# ygiC Putative acid--amine ligase YgiC, Escherichia coli

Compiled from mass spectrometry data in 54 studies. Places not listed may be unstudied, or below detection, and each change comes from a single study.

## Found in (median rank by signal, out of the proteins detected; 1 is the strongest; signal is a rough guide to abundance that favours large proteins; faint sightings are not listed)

- cultured cells (Escherichia coli with Escherichia virus T7): #550 of 2700 (1 study)
- cultured cells (Escherichia coli with Escherichia phage hildybeyeler): #830 of 2400 (1 study)
- cultured cells: #810 of 1900 (48 studies, middle half 610 to 940)
- cultured cells (Escherichia coli with Piromyces finnis): #950 of 1600 (1 study)
- biofilm: #1200 of 2100 (2 studies, 1100 to 1300)

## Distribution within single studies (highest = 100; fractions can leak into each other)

- fractions of cultured cells: membrane vesicles, gradient fraction 4 100, membrane vesicles, gradient fraction 5 95, membrane vesicles, gradient fraction 3 88, membranes 88, down to membrane vesicles 51

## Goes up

- Escherichia coli K-12 MG1655 cells grown in Gutnick minimal medium and nitrogen-starved for 24 h; hfq deletion vs wild type: 1.4-fold (n=3)
- Escherichia coli ATCC 25922 grown to early stationary phase in Mueller-Hinton broth; nitroxoline-resistant mutant M10 vs wild type: 1.8-fold (n=4)
- Escherichia coli BLR(DE3) cells grown in Luria Bertani broth; stationary phase (22 h) vs exponential phase (3 h): 5.3-fold (n=5)
- human SNU-C5 colorectal cancer cells; EPEC-1 infection (2 h) vs uninfected: 27-fold (n=2)
- human SNU-C5 colorectal cancer cells; EPEC-2 infection (2 h) vs uninfected: 19-fold (n=2)
- human SNU-C5 colorectal cancer cells; EPEC-1 TirAA infection (2 h) vs uninfected: 30-fold (n=2)

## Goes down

- Escherichia coli W3110 Δrha cells carrying a rhamnose-inducible expression vector, grown in LB; periplasmic hGH production (DsbA signal peptide) vs empty vector: quantified only in empty vector (n=3)
- Escherichia coli W3110 Δrha cells carrying a rhamnose-inducible expression vector, grown in LB; periplasmic hGH production (Hbp signal peptide) vs empty vector: 1.8-fold (n=3)
- Escherichia coli W3110 Δrha cells carrying a rhamnose-inducible expression vector, grown in LB; periplasmic hGH production (OmpA signal peptide) vs empty vector: 1.8-fold (n=3)
- uropathogenic Escherichia coli CFT073 cells grown in MOPS glucose minimal medium; fur ryhB double deletion vs wild type, anaerobic growth: 2.3-fold (n=3)
- Escherichia coli K-12 MG1655 cells grown in Gutnick minimal medium and nitrogen-starved for 24 h; sdsR deletion vs wild type: 1.8-fold (n=3)